# Alpha-1,2-mannosidase family protein (BT_1032), Bacteroides thetaiotaomicron

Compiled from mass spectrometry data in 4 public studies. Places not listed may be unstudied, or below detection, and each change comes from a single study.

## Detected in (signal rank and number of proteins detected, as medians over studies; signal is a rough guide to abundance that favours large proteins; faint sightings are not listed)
cultured cells (Bacteroides thetaiotaomicron with Agathobacter rectalis)  rank 1000 of 2000 (1 study)
cultured cells  rank 1200 of 2000 (3 studies, 610 to 1200)

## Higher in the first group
egg-white protein vs glucose as sole carbon source [Bacteroides thetaiotaomicron VPI-5482 cultures in minimal medium]: 35× (n=3)
mucin vs glucose as sole carbon source [Bacteroides thetaiotaomicron VPI-5482 cultures in minimal medium]: 16× (n=3)
soy protein vs glucose as sole carbon source [Bacteroides thetaiotaomicron VPI-5482 cultures in minimal medium]: 19× (n=3)
egg-white protein vs yeast protein as sole carbon source [Bacteroides thetaiotaomicron VPI-5482 cultures in minimal medium]: 16× (n=4)